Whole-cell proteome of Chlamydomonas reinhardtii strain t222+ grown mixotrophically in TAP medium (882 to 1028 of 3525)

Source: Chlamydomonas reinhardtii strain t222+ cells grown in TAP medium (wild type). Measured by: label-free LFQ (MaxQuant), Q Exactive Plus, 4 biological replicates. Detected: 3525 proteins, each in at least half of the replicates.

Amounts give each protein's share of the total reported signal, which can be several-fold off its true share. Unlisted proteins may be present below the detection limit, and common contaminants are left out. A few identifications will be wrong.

| Gene name | Accession | Description | Abundance (%) |
| --- | --- | --- | --- |
| CHLRE_13g573400v5 | CHLRE_13g573400v5 | //unknown protein// | 0.013 |
| CLPP5 | CHLRE_12g486100v5 |  | 0.013 |
| CHLRE_16g670300v5 | CHLRE_16g670300v5 | Nuclear pre-mRNA splicing factor and U1 snRNP Component___(1 of 1) K13217 - pre-mRNA-processing factor 39 (PRPF39, PRP39) | 0.013 |
| PLSB1 | CHLRE_02g143000v5 | Glycerol-3-phosphate acyltransferase, chloroplast precursor___(1 of 1) K00630 - glycerol-3-phosphate O-acyltransferase (ATS1) | 0.013 |
| DVR1 | CHLRE_01g042800v5 | 3,8-divinyl protochlorophyllide a 8-vinyl reductase, chloroplast precursor___(1 of 1) K19073 - divinyl chlorophyllide a 8-vinyl-reductase (DVR) | 0.013 |
| CHLRE_14g628100v5 | CHLRE_14g628100v5 | Putative hnRNP splicing factor___(1 of 3) K14947 - epithelial splicing regulatory protein 1/2 (ESRP1_2) | 0.013 |
| AGO3 | CHLRE_16g689647v5 | Argonaute-like protein___(1 of 2) K11593 - eukaryotic translation initiation factor 2C (ELF2C, AGO) | 0.013 |
| METH | CHLRE_06g250902v5 | Cobalamin-independent methionine synthase___(1 of 1) 2.1.1.13 - Methionine synthase / Vitamin B12 methyltransferase | 0.013 |
| CHLRE_08g382800v5 | CHLRE_08g382800v5 | (1 of 1) PF00036//PF07714//PF13499 - EF hand (EF-hand_1) // Protein tyrosine kinase (Pkinase_Tyr) // EF-hand domain pair (EF-hand_7) | 0.013 |
| CHLRE_09g416800v5 | CHLRE_09g416800v5 | //unknown protein// | 0.013 |
| FAP137 | CHLRE_16g693600v5 | Hydroxyproline-rich Flagellar Associated Protein137___(1 of 5) PTHR16631:SF9 - GLUCAN 1,3-BETA-GLUCOSIDASE | 0.013 |
| PKL1 | CHLRE_01g050850v5 | Protein Phosphatase 1 beta___(1 of 1) PTHR11668//PTHR11668:SF252 - SERINE/THREONINE PROTEIN PHOSPHATASE // SERINE/THREONINE-PROTEIN PHOSPHATASE BSL2-RELATED | 0.013 |
| CHLRE_07g336200v5 | CHLRE_07g336200v5 | (1 of 1) K11838 - ubiquitin carboxyl-terminal hydrolase 7 (USP7, UBP15) | 0.013 |
| QCR9 | CHLRE_11g468950v5 | Ubiquinol:cytochrome c oxidoreductase 7 kDa subunit___(1 of 1) K00419 - ubiquinol-cytochrome c reductase subunit 9 (QCR9, UCRC) | 0.013 |
| CHLRE_01g035350v5 | CHLRE_01g035350v5 | (1 of 1) K07512 - mitochondrial trans-2-enoyl-CoA reductase (MECR, NRBF1) | 0.013 |
| TEF9 | CHLRE_12g519300v5 | conserved expressed protein, possible chloroplast localization___(1 of 2) PF13301 - Protein of unknown function (DUF4079) (DUF4079) | 0.013 |
| CIM40 | CHLRE_12g508000v5 | possible chloroplast protein translocon component Tic40 | 0.013 |
| PSB28 | CHLRE_10g440450v5 | Photosystem II associated subunit 28___(1 of 1) K08903 - photosystem II 13kDa protein (psb28) | 0.013 |
| FAP329 | CHLRE_09g388850v5 | Flagellar Asociated Protein 329___(1 of 5) K01537 - Ca2+-transporting ATPase (E3.6.3.8) | 0.013 |
| MAA7 | CHLRE_03g161400v5 | Tryptophan synthase beta subunit___(1 of 1) K01696 - tryptophan synthase beta chain (trpB) | 0.013 |
| ALD6 | CHLRE_12g501050v5 |  | 0.013 |
| CHLRE_03g196900v5 | CHLRE_03g196900v5 | (1 of 1) PTHR10809//PTHR10809:SF6 - VESICLE-ASSOCIATED MEMBRANE PROTEIN-ASSOCIATED PROTEIN // AT11025P-RELATED | 0.013 |
| NUOP5 | CHLRE_08g378050v5 | NADH:ubiquinone oxidoreductase 16 kDa subunit | 0.013 |
| CDJ1 | Cre12.g507650.t2.1 | Chloroplast DnaJ-like protein___(1 of 1) PTHR24078:SF315 - MOLECULAR CHAPERONE DNAJ | 0.013 |
| CHLRE_15g639150v5 | CHLRE_15g639150v5 | (1 of 1) K17800 - LETM1 and EF-hand domain-containing protein 1, mitochondrial (LETM1, MDM38) | 0.013 |
| CHLRE_08g376100v5 | CHLRE_08g376100v5 | Inositol-phosphate phosphatase___(1 of 1) PTHR20854:SF5 - 3(2),5-BISPHOSPHATE NUCLEOTIDASE 1 | 0.013 |
| RPL37A | CHLRE_06g257150v5 | Cytosolic 80S ribosomal protein L37a___(1 of 1) K02921 - large subunit ribosomal protein L37Ae (RP-L37Ae, RPL37A) | 0.013 |
| CHLRE_06g259100v5 | CHLRE_06g259100v5 | //unknown protein// | 0.013 |
| HEL31 | CHLRE_06g306850v5 | DEAD/DEAH box helicase___(1 of 1) K18655 - ATP-dependent RNA helicase DDX19/DBP5 | 0.013 |
| NUOAF4 | CHLRE_06g274650v5 | Complex I intermediate-associated CIA30 protein, mitochondrial___(1 of 3) PTHR15020//PTHR15020:SF11 - FLAVIN REDUCTASE-RELATED // UPF0659 PROTEIN YMR090W | 0.013 |
| CHLRE_03g145967v5 | CHLRE_03g145967v5 | (1 of 1) PTHR11586:SF1 - NUCLEIC ACID-BINDING, OB-FOLD-LIKE PROTEIN | 0.013 |
| CHLRE_14g617826v5 | CHLRE_14g617826v5 | (1 of 2) PTHR14110:SF0 - MITOCHONDRIAL IMPORT INNER MEMBRANE TRANSLOCASE SUBUNIT TIM22 | 0.012 |
| FAP151 | CHLRE_11g467781v5 | Flagellar Associated Protein 151___(1 of 1) K06185 - ATP-binding cassette, subfamily F, member 2 (ABCF2) | 0.012 |
| HEL1 | CHLRE_01g021600v5 | DEAD-box RNA helicase___(1 of 1) PTHR24031//PTHR24031:SF274 - RNA HELICASE // SUBFAMILY NOT NAMED | 0.012 |
| CHLRE_14g615950v5 | CHLRE_14g615950v5 | (1 of 2) K03235 - elongation factor 3 (EF3, TEF3) | 0.012 |
| NUO10 | CHLRE_12g492300v5 | NADH:ubiquinone oxidoreductase subunit 10___(1 of 1) K03940 - NADH dehydrogenase (ubiquinone) Fe-S protein 7 (NDUFS7) | 0.012 |
| PRPL27 | CHLRE_06g300800v5 | Chloroplast ribosomal protein L27___(1 of 2) K02899 - large subunit ribosomal protein L27 (RP-L27, MRPL27, rpmA) | 0.012 |
| GSH1 | CHLRE_02g077100v5 | Gamma-glutamylcysteine synthetase___(1 of 1) 6.3.2.2 - Glutamate--cysteine ligase / Gamma-glutamylcysteine synthetase | 0.012 |
| CHLRE_07g326950v5 | CHLRE_07g326950v5 | (1 of 2) K15437 - aminoacyl tRNA synthase complex-interacting multifunctional protein 1 (AIMP1, ARC1) | 0.012 |
| CHLRE_09g416850v5 | CHLRE_09g416850v5 | (1 of 546) 2.7.11.1 - Non-specific serine/threonine protein kinase / Threonine-specific protein kinase | 0.012 |
| NHP2 | CHLRE_16g690500v5 | Nucleolar protein, Small subunit of H/ACA snoRNPs___(1 of 1) PTHR23105//PTHR23105:SF61 - RIBOSOMAL PROTEIN L7AE FAMILY MEMBER // SUBFAMILY NOT NAMED | 0.012 |
| PFD2 | CHLRE_07g342250v5 | Prefoldin molecular chaperone, subunit 2___(1 of 1) K09549 - prefoldin subunit 2 (PFDN2) | 0.012 |
| CHLRE_09g410250v5 | CHLRE_09g410250v5 | //unknown protein// | 0.012 |
| CHLRE_10g436500v5 | CHLRE_10g436500v5 | SurE-like phosphatase/nucleotidase___(1 of 1) PTHR30457:SF0 - 5/3-NUCLEOTIDASE SURE | 0.012 |
| CHLRE_16g672750v5 | CHLRE_16g672750v5 | (1 of 2) K14944 - RNA-binding protein Nova (NOVA) | 0.012 |
| CHLRE_02g142351v5 | CHLRE_02g142351v5 | (1 of 2) K15631 - molybdenum cofactor sulfurtransferase (ABA3) | 0.012 |
| UBC2 | Cre05.g247600.t1.2 | E2 Ubiquitin conjugating enzyme___(1 of 1) PTHR24067//PTHR24067:SF46 - UBIQUITIN-CONJUGATING ENZYME E2 // LD28904P | 0.012 |
| CHLRE_06g279400v5 | CHLRE_06g279400v5 | Serine carboxypeptidase___(1 of 3) K09645 - vitellogenic carboxypeptidase-like protein | 0.012 |
| GST2 | CHLRE_16g682725v5 |  | 0.012 |
| CHLRE_17g712300v5 | CHLRE_17g712300v5 | //unknown protein// | 0.012 |
| RPT2 | CHLRE_07g329700v5 | 26S proteasome regulatory subunit___(1 of 1) K03062 - 26S proteasome regulatory subunit T2 (PSMC1, RPT2) | 0.012 |
| NUO8 | CHLRE_12g496750v5 | NADH:ubiquinone oxidoreductase subunit 8___(1 of 1) K03941 - NADH dehydrogenase (ubiquinone) Fe-S protein 8 (NDUFS8) | 0.012 |
| CHLRE_17g715500v5 | CHLRE_17g715500v5 | (1 of 1) PTHR10681//PTHR10681:SF91 - THIOREDOXIN PEROXIDASE // SUBFAMILY NOT NAMED | 0.012 |
| CHLRE_16g653350v5 | CHLRE_16g653350v5 | (1 of 1) 3.5.1.108 - UDP-3-O-acyl-N-acetylglucosamine deacetylase / UDP-3-O-acyl-GlcNAc deacetylase | 0.012 |
| CHLRE_12g534700v5 | CHLRE_12g534700v5 | peptidylprolyl isomerase | 0.012 |
| ATP6 | Cre01.g018800.t1.2 | Mitochondrial F1F0 ATP synthase subunit 6___(1 of 1) PTHR11410//PTHR11410:SF0 - ATP SYNTHASE SUBUNIT A // ATP SYNTHASE SUBUNIT A | 0.012 |
| RPN7 | CHLRE_13g581450v5 | 26S proteasome regulatory subunit___(1 of 1) K03037 - 26S proteasome regulatory subunit N7 (PSMD6, RPN7) | 0.012 |
| MSRA4 | CHLRE_01g012150v5 |  | 0.012 |
| FAP211 | CHLRE_02g077750v5 | Flagellar Associated Protein 211 | 0.012 |
| UROS1 | CHLRE_09g409100v5 | Uroporphyrinogen-III synthase___(1 of 1) 4.2.1.75 - Uroporphyrinogen-III synthase / Uroporphyrinogen-III cosynthetase | 0.012 |
| PYK2 | CHLRE_06g280950v5 | Pyruvate kinase___(1 of 3) PTHR11817:SF4 - PYRUVATE KINASE | 0.012 |
| CHLRE_08g372800v5 | CHLRE_08g372800v5 | Nuclear pre-mRNA splicing factor involved in polyadenylation, CPSF family___(1 of 1) K12830 - splicing factor 3B subunit 3 (SF3B3, SAP130, RSE1) | 0.012 |
| MGE1 | CHLRE_08g370450v5 | Mitochondrial GrpE homolog___(1 of 1) PTHR21237//PTHR21237:SF23 - GRPE PROTEIN // GRPE PROTEIN HOMOLOG, MITOCHONDRIAL | 0.012 |
| COPD1 | CHLRE_02g089100v5 | Delta subunit of COP-I complex___(1 of 1) PTHR10121 - COATOMER SUBUNIT DELTA | 0.012 |
| ATS2 | CHLRE_02g107450v5 | ATP-sulfurylase___(1 of 2) 2.7.7.4 - Sulfate adenylyltransferase / Sulfurylase | 0.012 |
| FMG2 | CHLRE_09g392867v5 | Flagella Membrane Glycoprotein 1B___(1 of 1) KOG1218 - Proteins containing Ca2+-binding EGF-like domains | 0.012 |
| APK1 | CHLRE_16g677500v5 | Adenosine 5-phosphosulfate kinase___(1 of 1) 2.7.1.25 - Adenylyl-sulfate kinase / APS kinase | 0.012 |
| CHLRE_13g567850v5 | CHLRE_13g567850v5 | (1 of 1) K11128 - H/ACA ribonucleoprotein complex subunit 1 (GAR1, NOLA1) | 0.012 |
| CHLRE_17g734300v5 | CHLRE_17g734300v5 | (1 of 2) PTHR10903:SF47 - TRANSLOCASE OF CHLOROPLAST 120, CHLOROPLASTIC-RELATED | 0.012 |
| CHLRE_06g267350v5 | CHLRE_06g267350v5 | (1 of 1) PTHR12737//PTHR12737:SF21 - DIMETHYLARGININE DIMETHYLAMINOHYDROLASE // SUBFAMILY NOT NAMED | 0.012 |
| CHLRE_09g401900v5 | CHLRE_09g401900v5 | //unknown protein// | 0.012 |
| psbF | Q08363 | Cytochrome b559 subunit beta | 0.012 |
| CHLRE_16g680700v5 | CHLRE_16g680700v5 | (1 of 1) PF12481 - Aluminium induced protein (DUF3700) | 0.012 |
| TEF21 | CHLRE_09g388750v5 | Phosphoinositide phosphatase___(1 of 1) PTHR11200:SF170 - PHOSPHOINOSITIDE PHOSPHATASE SAC1 | 0.012 |
| ALD7 | CHLRE_13g605650v5 | Aldehyde dehydrogenase___(1 of 1) 1.2.1.8 - Betaine-aldehyde dehydrogenase / Betaine aldehyde oxidase | 0.012 |
| CHLRE_12g489750v5 | CHLRE_12g489750v5 | Cilia- and flagella-associated protein 52 | 0.011 |
| COX3 | Cre04.g221700.t1.2 | Mitochondrial cytochrome c oxidase subunit III___(1 of 1) K02262 - cytochrome c oxidase subunit 3 (COX3) | 0.011 |
| RSP9 | Cre07.g330200.t1.2 | Radial Spoke Protein 9___(1 of 1) PTHR22069 - MITOCHONDRIAL RIBOSOMAL PROTEIN S18 | 0.011 |
| CYN20-2 | CHLRE_12g544150v5 | Cyclophilin___(1 of 5) K03768 - peptidyl-prolyl cis-trans isomerase B (cyclophilin B) | 0.011 |
| RNJ1 | Cre16.g683050.t1.1 | chloroplast RNase J___(1 of 1) 3.5.2.6 - Beta-lactamase / Penicillinase | 0.011 |
| POC7 | CHLRE_07g356400v5 | similar to GMP phosphodiesterase, delta subunit___(1 of 1) PTHR12951 - RETINAL PROTEIN 4 | 0.011 |
| CHLRE_03g206750v5 | CHLRE_03g206750v5 | //unknown protein// | 0.011 |
| CHLRE_16g689050v5 | CHLRE_16g689050v5 | Acyl-CoA oxidase/dehydrogenase___(1 of 1) PTHR10909:SF250 - PEROXISOMAL ACYL-COENZYME A OXIDASE 2 | 0.011 |
| CHLRE_10g434200v5 | CHLRE_10g434200v5 | //unknown protein// | 0.011 |
| ALD1 | CHLRE_12g520350v5 | Aldehyde dehydrogenase___(1 of 1) 1.2.1.88 - L-glutamate gamma-semialdehyde dehydrogenase / Pyrroline-5-carboxylate dehydrogenase | 0.011 |
| SNAPA1 | CHLRE_02g099150v5 | Alpha-SNAP, SNARE complex protein___(1 of 1) K15296 - alpha-soluble NSF attachment protein (NAPA, SNAPA, SEC17) | 0.011 |
| CHLRE_06g278098v5 | CHLRE_06g278098v5 | Methylcrotonoyl-CoA carboxylase alpha subunit___(1 of 2) 6.4.1.4 - Methylcrotonoyl-CoA carboxylase / Methylcrotonyl-CoA carboxylase | 0.011 |
| ASA9 | CHLRE_09g395350v5 | Mitochondrial F1F0 ATP synthase associated protein 9 | 0.011 |
| SEC61A | CHLRE_03g171350v5 | SEC61-alpha subunit of ER-translocon___(1 of 1) K10956 - protein transport protein SEC61 subunit alpha (SEC61A) | 0.011 |
| DLL1 | Q39580 | Dynein 8 kDa light chain, flagellar outer arm | 0.011 |
| FKB15-1 | CHLRE_11g479050v5 | Peptidyl-prolyl cis-trans isomerase, FKBP-type___(1 of 1) PTHR10516//PTHR10516:SF293 - PEPTIDYL-PROLYL CIS-TRANS ISOMERASE // SUBFAMILY NOT NAMED | 0.011 |
| PPR13 | CHLRE_12g497350v5 | PentatricoPeptide Repeat protein | 0.011 |
| CGL86 | CHLRE_12g534450v5 | forkhead-associated domain-containing protein___(1 of 1) PTHR23308//PTHR23308:SF29 - NUCLEAR INHIBITOR OF PROTEIN PHOSPHATASE-1 // SUBFAMILY NOT NAMED | 0.011 |
| CHLRE_04g213251v5 | CHLRE_04g213251v5 | (1 of 4) 3.4.11.14 - Cytosol alanyl aminopeptidase / Soluble alanyl aminopeptidase | 0.011 |
| CHLRE_12g551800v5 | CHLRE_12g551800v5 | (1 of 25) PF00293 - NUDIX domain (NUDIX) | 0.011 |
| KAS2 | CHLRE_07g335300v5 | 3-ketoacyl-ACP-synthase___(1 of 1) 2.3.1.179 - Beta-ketoacyl-[acyl-carrier-protein] synthase II / KASII | 0.011 |
| TOC34 | A8HYJ1 | Translocase of chloroplast 34 homolog, chloroplastic | 0.011 |
| EIF5B1 | CHLRE_02g078100v5 | Eukaryotic initiation factor, eIF-5B___(1 of 1) K03243 - translation initiation factor 5B (EIF5B) | 0.011 |
| EIF1A | CHLRE_02g103550v5 | Eukaryotic translation initiation factor 1A, eIF-1A___(1 of 1) K03236 - translation initiation factor 1A (EIF1A) | 0.011 |
| SEC13 | CHLRE_17g715750v5 | COP-II coat subunit___(1 of 1) K14004 - protein transport protein SEC13 (SEC13) | 0.011 |
| GLC2B | CHLRE_17g725350v5 | Glucosidase IIb___(1 of 1) K08288 - protein kinase C substrate 80K-H (PRKCSH) | 0.011 |
| CPN11 | CHLRE_16g673729v5 | Chaperonin 11, probably chloroplastic___(1 of 1) PTHR10772//PTHR10772:SF13 - 10 KDA HEAT SHOCK PROTEIN // CHLOROPLAST CHAPERONIN 10 | 0.011 |
| GWD2 | CHLRE_07g332300v5 | alpha-glucan water dikinase___(1 of 5) 2.7.9.4 - Alpha-glucan, water dikinase / Starch-related R1 protein | 0.011 |
| CHLRE_07g332450v5 | CHLRE_07g332450v5 | (1 of 1) PTHR31528//PTHR31528:SF1 - FAMILY NOT NAMED // PYRIMIDINE PRECURSOR BIOSYNTHESIS ENZYME THI11-RELATED | 0.011 |
| TOM20 | CHLRE_12g534600v5 |  | 0.011 |
| CHLRE_12g558600v5 | CHLRE_12g558600v5 | //unknown protein// | 0.011 |
| CHLRE_16g662702v5 | CHLRE_16g662702v5 | (1 of 2) K14411 - RNA-binding protein Musashi (MSI) | 0.011 |
| FZL | CHLRE_14g616600v5 | Plastid-localized___(1 of 1) PTHR11649//PTHR11649:SF36 - MSS1/TRME-RELATED GTP-BINDING PROTEIN // FZL | 0.011 |
| TEF5 | CHLRE_09g411200v5 | Rieske [2Fe-2S] domain, putative, chloroplast location proposed___(1 of 1) PTHR21496:SF0 - RIESKE DOMAIN-CONTAINING PROTEIN | 0.011 |
| CHLRE_15g635067v5 | CHLRE_15g635067v5 | (1 of 3) PTHR30570:SF0 - PHOSPHATE-BINDING PROTEIN PSTS | 0.011 |
| CHLRE_06g252450v5 | CHLRE_06g252450v5 | (1 of 2) PTHR11702//PTHR11702:SF26 - DEVELOPMENTALLY REGULATED GTP-BINDING PROTEIN-RELATED // DEVELOPMENTALLY-REGULATED GTP-BINDING PROTEIN 2 | 0.011 |
| CHLRE_12g555550v5 | CHLRE_12g555550v5 | (1 of 1) K05768 - gelsolin (GSN) | 0.011 |
| CPLD30 | CHLRE_12g510400v5 | Conserved in the Plant Lineage and Diatoms___(1 of 7) PTHR17130 - MITOCHONDRIAL OUTER MEMBRANE PROTEIN 25 | 0.011 |
| FPS1 | CHLRE_03g207700v5 |  | 0.011 |
| ATP15 | CHLRE_10g420700v5 | Mitochondrial F1F0 ATP synthase epsilon subunit___(1 of 1) K02135 - F-type H+-transporting ATPase subunit epsilon (ATPeF1E, ATP5E, ATP15) | 0.011 |
| CHLRE_17g698450v5 | CHLRE_17g698450v5 | Uncharacterized protein | 0.011 |
| ELI2 | Cre09.g393173.t1.1 | Early light-inducible protein___(1 of 5) PTHR14154//PTHR14154:SF14 - UPF0041 BRAIN PROTEIN 44-RELATED // SUBFAMILY NOT NAMED | 0.011 |
| CHLRE_13g562150v5 | CHLRE_13g562150v5 | (1 of 1) PTHR23305:SF12 - GTP-BINDING PROTEIN-RELATED | 0.011 |
| CHLRE_08g358540v5 | CHLRE_08g358540v5 | (1 of 3) PF03703 - Bacterial PH domain (bPH_2) | 0.011 |
| FAP237 | CHLRE_06g278170v5 | Flagellar Associated Protein 237___(1 of 1) PTHR10900:SF77 - PROTEIN F26E4.7, ISOFORM A | 0.011 |
| CLPR3 | CHLRE_07g331500v5 | inactive subunit of chloroplast ClpP complex___(1 of 2) PTHR10381//PTHR10381:SF18 - ATP-DEPENDENT CLP PROTEASE PROTEOLYTIC SUBUNIT // SUBFAMILY NOT NAMED | 0.011 |
| POA2 | CHLRE_08g373250v5 | 20S proteasome alpha subunit B___(1 of 1) K02726 - 20S proteasome subunit alpha 2 (PSMA2) | 0.011 |
| CHLRE_10g447100v5 | CHLRE_10g447100v5 | (1 of 2) K15414 - complement component 1 Q subcomponent-binding protein, mitochondrial (C1QBP) | 0.011 |
| CHLRE_12g484700v5 | CHLRE_12g484700v5 | //unknown protein// | 0.01 |
| CHLRE_10g442700v5 | CHLRE_10g442700v5 | Nucleoside-triphosphatase, RuvB-like protein___(1 of 1) K11338 - RuvB-like protein 2 | 0.01 |
| CHLRE_09g392500v5 | CHLRE_09g392500v5 | //unknown protein// | 0.01 |
| PLAP10 | CHLRE_03g189300v5 | Plastid lipid associated protein___(1 of 16) PF04755 - PAP_fibrillin (PAP_fibrillin) | 0.01 |
| CHLRE_04g220200v5 | CHLRE_04g220200v5 | (1 of 1) PTHR16254:SF13 - K(+) EFFLUX ANTIPORTER 1, CHLOROPLASTIC-RELATED | 0.01 |
| LCID | CHLRE_04g222800v5 | Low-CO2 inducible protein D | 0.01 |
| ND5 | P08739 | NADH-ubiquinone oxidoreductase chain 5 | 0.01 |
| CHLRE_16g691450v5 | CHLRE_16g691450v5 | //unknown protein// | 0.01 |
| CHLRE_17g736650v5 | CHLRE_17g736650v5 | (1 of 1) K01256 - aminopeptidase N (pepN) | 0.01 |
| COX1 | P08681 | Cytochrome c oxidase subunit 1 | 0.01 |
| TRXz | CHLRE_02g142800v5 | thioredoxin-related protein___(1 of 1) PTHR10438//PTHR10438:SF276 - THIOREDOXIN // THIOREDOXIN-LIKE PROTEIN CITRX, CHLOROPLASTIC | 0.01 |
| PRX3 | CHLRE_10g449550v5 | Peroxiredoxin, type II___(1 of 2) PTHR10430//PTHR10430:SF16 - PEROXIREDOXIN // PEROXIREDOXIN-5, MITOCHONDRIAL | 0.01 |
| SUFB | CHLRE_15g643600v5 | Iron-sulfur cluster assembly protein___(1 of 1) PTHR30508:SF1 - UPF0051 PROTEIN ABCI8, CHLOROPLASTIC-RELATED | 0.01 |
| NUOB14 | CHLRE_12g555250v5 | NADH:ubiquinone oxidoreductase B14 subunit___(1 of 1) K03950 - NADH dehydrogenase (ubiquinone) 1 alpha subcomplex subunit 6 (NDUFA6) | 0.01 |
| ALB3.2 | Q8LKI3 | Inner membrane ALBINO3-like protein 2, chloroplastic | 0.01 |
| CHLRE_01g042550v5 | CHLRE_01g042550v5 | (1 of 1) PTHR21573:SF0 - ER MEMBRANE PROTEIN COMPLEX SUBUNIT 1 | 0.01 |
| CHLRE_02g084000v5 | CHLRE_02g084000v5 | //unknown protein// | 0.01 |
| CHLRE_03g164700v5 | CHLRE_03g164700v5 | //unknown protein// | 0.01 |
| TSC1 | CHLRE_03g169850v5 | Cysteinyl-tRNA synthetase___(1 of 1) PTHR10890//PTHR10890:SF3 - CYSTEINYL-TRNA SYNTHETASE // CYSTEINE--TRNA LIGASE, CYTOPLASMIC | 0.01 |
| COPE1 | CHLRE_13g592450v5 | Epsilon subunit of COP-I complex___(1 of 1) K17268 - coatomer protein complex, subunit epsilon (COPE) | 0.01 |
| CHLRE_17g745697v5 | CHLRE_17g745697v5 | (1 of 3) PTHR12136 - STEROIDOGENIC ACUTE REGULATORY PROTEIN STAR | 0.01 |
| GCSH | Cre06.g253350.t1.2 | Glycine cleavage system H protein, mitochondrial___(1 of 1) K02437 - glycine cleavage system H protein (gcvH, GCSH) | 0.01 |
| CHLRE_03g145727v5 | CHLRE_03g145727v5 | tyrosine--tRNA ligase | 0.01 |
| SUFD1 | CHLRE_12g513950v5 | Iron-sulfur cluster assembly protein___(1 of 1) K09015 - Fe-S cluster assembly protein SufD (sufD) | 0.01 |